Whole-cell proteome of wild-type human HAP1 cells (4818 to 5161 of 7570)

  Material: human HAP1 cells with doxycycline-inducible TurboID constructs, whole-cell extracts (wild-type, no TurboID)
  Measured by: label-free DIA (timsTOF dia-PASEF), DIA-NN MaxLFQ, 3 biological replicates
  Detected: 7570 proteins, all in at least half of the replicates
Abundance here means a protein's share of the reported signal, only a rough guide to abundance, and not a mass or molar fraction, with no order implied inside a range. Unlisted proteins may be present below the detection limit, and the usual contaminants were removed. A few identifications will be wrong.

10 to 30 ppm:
  AARS2 (Alanine--tRNA ligase, mitochondrial)
  ABCD1 (ATP-binding cassette sub-family D member 1)
  ACBD5 (Acyl-CoA-binding domain-containing protein 5)
  ACTR5 (Actin-related protein 5)
  ACVR2A (Activin receptor type-2A)
  AEN (Apoptosis-enhancing nuclease)
  AFAP1 (Actin filament-associated protein 1)
  AFTPH (Aftiphilin)
  AGPAT1 (1-acyl-sn-glycerol-3-phosphate acyltransferase alpha)
  AIFM2 (Ferroptosis suppressor protein 1)
  AIRIM (AFG2-interacting ribosome maturation factor)
  AMOT (Angiomotin)
  ANGEL2 (Protein angel homolog 2)
  ANK2 (Ankyrin-2)
  ANKS1A (Ankyrin repeat and SAM domain-containing protein 1A)
  AOC1 (Diamine oxidase [copper-containing])
  AP1G2 (AP-1 complex subunit gamma-like 2)
  ARFGEF3 (Brefeldin A-inhibited guanine nucleotide-exchange protein 3)
  ARHGAP11A (Rho GTPase-activating protein 11A)
  ARHGEF11 (Rho guanine nucleotide exchange factor 11)
  ARID4B (AT-rich interactive domain-containing protein 4B)
  ASPSCR1 (Tether containing UBX domain for GLUT4)
  ATG2A (Autophagy-related protein 2 homolog A)
  ATP9A (Probable phospholipid-transporting ATPase IIA)
  AUH (Methylglutaconyl-CoA hydratase, mitochondrial)
  AVL9 (Late secretory pathway protein AVL9 homolog)
  B3GLCT (Beta-1,3-glucosyltransferase)
  BAD (Bcl2-associated agonist of cell death)
  BAP1 (Ubiquitin carboxyl-terminal hydrolase BAP1)
  BCAT2 (Branched-chain-amino-acid aminotransferase, mitochondrial)
  BCHE (Cholinesterase)
  BCKDK (Branched-chain alpha-ketoacid dehydrogenase kinase)
  BCL2L13 (Bcl-2-like protein 13)
  BCOR (BCL-6 corepressor)
  BET1 (BET1 homolog)
  BIRC2 (Baculoviral IAP repeat-containing protein 2)
  BLOC1S5 (Biogenesis of lysosome-related organelles complex 1 subunit 5)
  BLTP3A (Bridge-like lipid transfer protein family member 3A)
  BMP2K (BMP-2-inducible protein kinase)
  BORCS7 (BLOC-1-related complex subunit 7)
  BRCA1 (Breast cancer type 1 susceptibility protein)
  BRMS1 (Breast cancer metastasis-suppressor 1)
  BRPF1 (Peregrin)
  BUD13 (BUD13 homolog)
  CACTIN (Splicing factor Cactin)
  CACUL1 (CDK2-associated and cullin domain-containing protein 1)
  CALCOCO1 (Calcium-binding and coiled-coil domain-containing protein 1)
  CAMSAP1 (Calmodulin-regulated spectrin-associated protein 1)
  CARMIL1 (F-actin-uncapping protein LRRC16A)
  CARS2 (Probable cysteine--tRNA ligase, mitochondrial)
  CAVIN1 (Caveolae-associated protein 1)
  CBLL1 (E3 ubiquitin-protein ligase Hakai)
  CCNY (Cyclin-Y)
  CDC26 (Anaphase-promoting complex subunit CDC26)
  CDCA7L (Cell division cycle-associated 7-like protein)
  CDK16 (Cyclin-dependent kinase 16)
  CENPB (Major centromere autoantigen B)
  CENPX (Centromere protein X)
  CHD2 (Chromodomain-helicase-DNA-binding protein 2)
  CHN1 (N-chimaerin)
  CINP (Cyclin-dependent kinase 2-interacting protein)
  CLASRP (CLK4-associating serine/arginine rich protein)
  CLPTM1L (Lipid scramblase CLPTM1L)
  CLSPN (Claspin)
  CLU (Clusterin)
  COG3 (Conserved oligomeric Golgi complex subunit 3)
  COQ9 (Ubiquinone biosynthesis protein COQ9, mitochondrial)
  CRBN (Protein cereblon)
  CRTC3 (CREB-regulated transcription coactivator 3)
  CSNK1E (Casein kinase I isoform epsilon)
  CTNNAL1 (Alpha-catulin)
  CTSV (Cathepsin L2)
  CXXC1 (CXXC-type zinc finger protein 1)
  CYB5R1 (NADH-cytochrome b5 reductase 1)
  DCAF15 (DDB1- and CUL4-associated factor 15)
  DCP2 (m7GpppN-mRNA hydrolase)
  DDX59 (Probable ATP-dependent RNA helicase DDX59)
  DECR2 (Peroxisomal 2,4-dienoyl-CoA reductase [(3E)-enoyl-CoA-producing])
  DENND4A (C-myc promoter-binding protein)
  DERL1 (Derlin-1)
  DESI2 (Deubiquitinase DESI2)
  DHRS7B (Dehydrogenase/reductase SDR family member 7B)
  DMD (Dystrophin)
  DMRTA2 (Doublesex- and mab-3-related transcription factor A2)
  DNA2 (DNA replication ATP-dependent helicase/nuclease DNA2)
  DNAJB12 (DnaJ homolog subfamily B member 12)
  DONSON (Protein downstream neighbor of Son)
  DPH7 (Diphthine methyltransferase)
  DSCC1 (Sister chromatid cohesion protein DCC1)
  DTWD2 (tRNA-uridine aminocarboxypropyltransferase 2)
  DTX3L (E3 ubiquitin-protein ligase DTX3L)
  DUS1L (tRNA-dihydrouridine(16/17) synthase [NAD(P)(+)]-like)
  DYNC2I2 (Cytoplasmic dynein 2 intermediate chain 2)
  EBF3 (Transcription factor COE3)
  EEF2K (Eukaryotic elongation factor 2 kinase)
  ELF2 (ETS-related transcription factor Elf-2)
  ELMOD2 (ELMO domain-containing protein 2)
  ELOVL1 (Very long chain fatty acid elongase 1)
  EPM2AIP1 (EPM2A-interacting protein 1)
  ERICH5 (Glutamate-rich protein 5)
  ESS2 (Splicing factor ESS-2 homolog)
  ESYT2 (Extended synaptotagmin-2)
  EXTL2 (Exostosin-like 2)
  F8A1 (40-kDa huntingtin-associated protein)
  FBN2 (Fibrillin-2)
  FBXO21 (F-box only protein 21)
  FBXW11 (F-box/WD repeat-containing protein 11)
  FIGNL1 (Fidgetin-like protein 1)
  FOXP1 (Forkhead box protein P1)
  FREM2 (FRAS1-related extracellular matrix protein 2)
  FSTL1 (Follistatin-related protein 1)
  FUT8 (Alpha-(1,6)-fucosyltransferase)
  GABPB1 (GA-binding protein subunit beta-1)
  GALNT12 (Polypeptide N-acetylgalactosaminyltransferase 12)
  GCA (Grancalcin)
  GDAP2 (Ganglioside-induced differentiation-associated protein 2)
  GDPGP1 (GDP-D-glucose phosphorylase 1)
  GOLM2 (Protein GOLM2)
  GPATCH1 (G patch domain-containing protein 1)
  GPATCH11 (G patch domain-containing protein 11)
  GRK6 (G protein-coupled receptor kinase 6)
  GTPBP10 (GTP-binding protein 10)
  GTPBP3 (5-taurinomethyluridine-[tRNA] synthase subunit GTPB3, mitochondrial)
  H1-6 (Histone H1t)
  HAUS5 (HAUS augmin-like complex subunit 5)
  HEATR6 (HEAT repeat-containing protein 6)
  HMGCL (Hydroxymethylglutaryl-CoA lyase, mitochondrial)
  HOXA13 (Homeobox protein Hox-A13)
  HSPA12A (Heat shock 70 kDa protein 12A)
  INTS8 (Integrator complex subunit 8)
  IQSEC1 (IQ motif and SEC7 domain-containing protein 1)
  ISG15 (Ubiquitin-like protein ISG15)
  ISG20L2 (Interferon-stimulated 20 kDa exonuclease-like 2)
  ITGA5 (Integrin alpha-5)
  JUND (Transcription factor JunD)
  KBTBD8 (Kelch repeat and BTB domain-containing protein 8)
  KDM2B (Lysine-specific demethylase 2B)
  KIF16B (Kinesin-like protein KIF16B)
  KIF1C (Kinesin-like protein KIF1C)
  KLHL22 (Kelch-like protein 22)
  KLRG2 (Killer cell lectin-like receptor subfamily G member 2)
  KMT2A (Histone-lysine N-methyltransferase 2A)
  LAGE3 (EKC/KEOPS complex subunit LAGE3)
  LAMA5 (Laminin subunit alpha-5)
  LAPTM4A (Lysosomal-associated transmembrane protein 4A)
  LATS1 (Serine/threonine-protein kinase LATS1)
  LIN54 (Protein lin-54 homolog)
  LLGL2 (LLGL scribble cell polarity complex component 2)
  LNPEP (Leucyl-cystinyl aminopeptidase)
  LRP6 (Low-density lipoprotein receptor-related protein 6)
  LZTS2 (Leucine zipper putative tumor suppressor 2)
  MACROH2A2 (Core histone macro-H2A.2)
  MANBA (Beta-mannosidase)
  MAP2K6 (Dual specificity mitogen-activated protein kinase kinase 6)
  MAPKAPK2 (MAP kinase-activated protein kinase 2)
  MARK3 (MAP/microtubule affinity-regulating kinase 3)
  MBLAC2 (Acyl-coenzyme A thioesterase MBLAC2)
  MCM8 (DNA helicase MCM8)
  MCRIP2 (MAPK regulated corepressor interacting protein 2)
  MCRS1 (Microspherule protein 1)
  MEAF6 (Chromatin modification-related protein MEAF6)
  MED11 (Mediator of RNA polymerase II transcription subunit 11)
  MED13 (Mediator of RNA polymerase II transcription subunit 13)
  MELK (Maternal embryonic leucine zipper kinase)
  MET (Hepatocyte growth factor receptor)
  METTL21A (Protein N-lysine methyltransferase METTL21A)
  MICU1 (Calcium uptake protein 1, mitochondrial)
  MIDEAS (Mitotic deacetylase-associated SANT domain protein)
  MIEF1 (Mitochondrial dynamics protein MIEF1)
  MOB2 (MOB kinase activator 2)
  MRPL35 (Large ribosomal subunit protein bL35m)
  MRPS34 (Small ribosomal subunit protein mS34)
  MSRB2 (Methionine-R-sulfoxide reductase B2, mitochondrial)
  MT-ATP6 (ATP synthase F(0) complex subunit a)
  MTFR1L (Mitochondrial fission regulator 1-like)
  MTG1 (Mitochondrial ribosome-associated GTPase 1)
  MTIF2 (Translation initiation factor IF-2, mitochondrial)
  MTM1 (Myotubularin)
  MTMR12 (Myotubularin-related protein 12)
  MYL6B (Myosin light chain 6B)
  NAA16 (N-alpha-acetyltransferase 16, NatA auxiliary subunit)
  NADK (NAD kinase)
  NADK2 (NAD kinase 2, mitochondrial)
  NCKIPSD (NCK-interacting protein with SH3 domain)
  NDFIP2 (NEDD4 family-interacting protein 2)
  NDUFAF5 (Arginine-hydroxylase NDUFAF5, mitochondrial)
  NDUFB8 (NADH dehydrogenase [ubiquinone] 1 beta subcomplex subunit 8, mitochondrial)
  NEPRO (Nucleolus and neural progenitor protein)
  NFYA (Nuclear transcription factor Y subunit alpha)
  NHEJ1 (Non-homologous end-joining factor 1)
  NIBAN1 (Protein Niban 1)
  NIT1 (Deaminated glutathione amidase)
  NOTCH2 (Neurogenic locus notch homolog protein 2)
  NR2C2 (Nuclear receptor subfamily 2 group C member 2)
  NRBF2 (Nuclear receptor-binding factor 2)
  NSL1 (Kinetochore-associated protein NSL1 homolog)
  NT5C3B (7-methylguanosine phosphate-specific 5'-nucleotidase)
  NT5DC3 (5'-nucleotidase domain-containing protein 3)
  NUB1 (NEDD8 ultimate buster 1)
  NUDT1 (Oxidized purine nucleoside triphosphate hydrolase)
  NUDT8 (Mitochondrial coenzyme A diphosphatase NUDT8)
  NUFIP1 (FMR1-interacting protein NUFIP1)
  ODC1 (Ornithine decarboxylase)
  OSTM1 (Osteopetrosis-associated transmembrane protein 1)
  P3H3 (Prolyl 3-hydroxylase 3)
  P4HTM (Transmembrane prolyl 4-hydroxylase)
  PABIR2 (PABIR family member 2)
  PACS1 (Phosphofurin acidic cluster sorting protein 1)
  PANK2 (Pantothenate kinase 2, mitochondrial)
  PBXIP1 (Pre-B-cell leukemia transcription factor-interacting protein 1)
  PCGF3 (Polycomb group RING finger protein 3)
  PCGF6 (Polycomb group RING finger protein 6)
  PDE4DIP (Myomegalin)
  PDK1 ([Pyruvate dehydrogenase (acetyl-transferring)] kinase isozyme 1, mitochondrial)
  PDK3 ([Pyruvate dehydrogenase (acetyl-transferring)] kinase isozyme 3, mitochondrial)
  PDP1 ([Pyruvate dehydrogenase [acetyl-transferring]]-phosphatase 1, mitochondrial)
  PDPK1 (3-phosphoinositide-dependent protein kinase 1)
  PHACTR4 (Phosphatase and actin regulator 4)
  PHRF1 (PHD and RING finger domain-containing protein 1)
  PIK3R2 (Phosphatidylinositol 3-kinase regulatory subunit beta)
  PIKFYVE (1-phosphatidylinositol 3-phosphate 5-kinase)
  POLB (DNA polymerase beta)
  POLG (DNA polymerase subunit gamma-1)
  POLRMT (DNA-directed RNA polymerase, mitochondrial)
  POU2F1 (POU domain, class 2, transcription factor 1)
  PPP1R14A (Protein phosphatase 1 regulatory subunit 14A)
  PPP1R2 (Protein phosphatase inhibitor 2)
  PPP3CB (Serine/threonine-protein phosphatase 2B catalytic subunit beta isoform)
  PRKCZ (Protein kinase C zeta type)
  PRKD1 (Serine/threonine-protein kinase D1)
  PRMT9 (Protein arginine N-methyltransferase 9)
  PRR14L (Protein PRR14L)
  PSMC3IP (Homologous-pairing protein 2 homolog)
  PTAR1 (Protein prenyltransferase alpha subunit repeat-containing protein 1)
  PTGFRN (Prostaglandin F2 receptor negative regulator)
  PTPN12 (Tyrosine-protein phosphatase non-receptor type 12)
  PTPRD (Receptor-type tyrosine-protein phosphatase delta)
  PUSL1 (tRNA pseudouridine synthase-like 1)
  R3HDM1 (R3H domain-containing protein 1)
  RAB27A (Ras-related protein Rab-27A)
  RABGAP1L (Rab GTPase-activating protein 1-like)
  RAD1 (Cell cycle checkpoint protein RAD1)
  RALA (Ras-related protein Ral-A)
  RALGPS2 (Ras-specific guanine nucleotide-releasing factor RalGPS2)
  RCC1L (RCC1-like G exchanging factor-like protein)
  RCOR3 (REST corepressor 3)
  RDH14 (Retinol dehydrogenase 14)
  RECQL5 (ATP-dependent DNA helicase Q5)
  REL (Proto-oncogene c-Rel)
  RERE (Arginine-glutamic acid dipeptide repeats protein)
  RFT1 (Man(5)GlcNAc(2)-PP-dolichol translocation protein RFT1)
  RFX7 (DNA-binding protein RFX7)
  RILPL1 (RILP-like protein 1)
  RINT1 (RAD50-interacting protein 1)
  RIOK3 (Serine/threonine-protein kinase RIO3)
  RLIM (E3 ubiquitin-protein ligase RLIM)
  RMND1 (Required for meiotic nuclear division protein 1 homolog)
  RNF149 (E3 ubiquitin-protein ligase RNF149)
  RNF25 (E3 ubiquitin-protein ligase RNF25)
  RNPC3 (RNA-binding region-containing protein 3)
  ROMO1 (Reactive oxygen species modulator 1)
  RPP21 (Ribonuclease P protein subunit p21)
  RPS6KB1 (Ribosomal protein S6 kinase beta-1)
  RRN3 (RNA polymerase I-specific transcription initiation factor RRN3)
  RTTN (Rotatin)
  SALL2 (Sal-like protein 2)
  SDSL (Serine dehydratase-like)
  SENP6 (Sentrin-specific protease 6)
  SENP8 (Sentrin-specific protease 8)
  SHC1 (SHC-transforming protein 1)
  SIPA1L3 (Signal-induced proliferation-associated 1-like protein 3)
  SIRT3 (NAD-dependent protein deacetylase sirtuin-3, mitochondrial)
  SIVA1 (Apoptosis regulatory protein Siva)
  SLC12A2 (Solute carrier family 12 member 2)
  SLC16A1 (Monocarboxylate transporter 1)
  SLC19A1 (Reduced folate transporter)
  SLC5A6 (Sodium-dependent multivitamin transporter)
  SLC7A11 (Cystine/glutamate transporter)
  SMAD5 (Mothers against decapentaplegic homolog 5)
  SMC6 (Structural maintenance of chromosomes protein 6)
  SMPD1 (Sphingomyelin phosphodiesterase)
  SNIP1 (Smad nuclear-interacting protein 1)
  SNTB1 (Beta-1-syntrophin)
  SORL1 (Sortilin-related receptor)
  SP1 (Transcription factor Sp1)
  SPATS2L (SPATS2-like protein)
  SRC (Proto-oncogene tyrosine-protein kinase Src)
  SS18 (Protein SSXT)
  STARD4 (StAR-related lipid transfer protein 4)
  STIM1 (Stromal interaction molecule 1)
  STK10 (Serine/threonine-protein kinase 10)
  STK11IP (Serine/threonine-protein kinase 11-interacting protein)
  STK38 (Serine/threonine-protein kinase 38)
  STOML1 (Stomatin-like protein 1)
  STX3 (Syntaxin-3)
  SVIL (Supervillin)
  TADA1 (Transcriptional adapter 1)
  TAF3 (Transcription initiation factor TFIID subunit 3)
  TANGO6 (Transport and Golgi organization protein 6 homolog)
  TAOK2 (Serine/threonine-protein kinase TAO2)
  TBC1D17 (TBC1 domain family member 17)
  TBL1X (F-box-like/WD repeat-containing protein TBL1X)
  TET2 (Methylcytosine dioxygenase TET2)
  TEX264 (Testis-expressed protein 264)
  TGFB1I1 (Transforming growth factor beta-1-induced transcript 1 protein)
  TIMM17B (Mitochondrial import inner membrane translocase subunit Tim17-B)
  TIMM21 (Mitochondrial import inner membrane translocase subunit Tim21)
  TIMP1 (Metalloproteinase inhibitor 1)
  TLK1 (Serine/threonine-protein kinase tousled-like 1)
  TMEM30A (Cell cycle control protein 50A)
  TMTC3 (Protein O-mannosyl-transferase TMTC3)
  TNRC6A (Trinucleotide repeat-containing gene 6A protein)
  TOP3B (DNA topoisomerase 3-beta-1)
  TRAPPC5 (Trafficking protein particle complex subunit 5)
  TRAPPC9 (Trafficking protein particle complex subunit 9)
  TRIO (Triple functional domain protein)
  TRPT1 (tRNA 2'-phosphotransferase 1)
  TSEN15 (tRNA-splicing endonuclease subunit Sen15)
  TTC39C (Tetratricopeptide repeat protein 39C)
  TTF1 (Transcription termination factor 1)
  TTL (Tubulin--tyrosine ligase)
  UEVLD (Ubiquitin-conjugating enzyme E2 variant 3)
  UGGT2 (UDP-glucose:glycoprotein glucosyltransferase 2)
  ULBP1 (UL16-binding protein 1)
  UNC119 (Protein unc-119 homolog A)
  UPRT (Uracil phosphoribosyltransferase homolog)
  UQCC6 (Ubiquinol-cytochrome c reductase complex assembly factor 6)
  UQCRFS1 (Cytochrome b-c1 complex subunit Rieske, mitochondrial)
  USP32 (Ubiquitin carboxyl-terminal hydrolase 32)
  VARS2 (Valine--tRNA ligase, mitochondrial)
  VTI1A (Vesicle transport through interaction with t-SNAREs homolog 1A)
  WDR55 (WD repeat-containing protein 55)
  WDR76 (WD repeat-containing protein 76)
  WDR83 (WD repeat domain-containing protein 83)
  WIPF2 (WAS/WASL-interacting protein family member 2)
  XXYLT1 (Xyloside xylosyltransferase 1)
  ZBED1 (E3 SUMO-protein ligase ZBED1)
  ZCCHC9 (Zinc finger CCHC domain-containing protein 9)
  ZNF114 (Zinc finger protein 114)
  ZNF143 (Zinc finger protein 143)
  ZNF330 (Zinc finger protein 330)
  ZNF516 (Zinc finger protein 516)
  ZNFX1 (NFX1-type zinc finger-containing protein 1)
  ZRANB3 (DNA annealing helicase and endonuclease ZRANB3)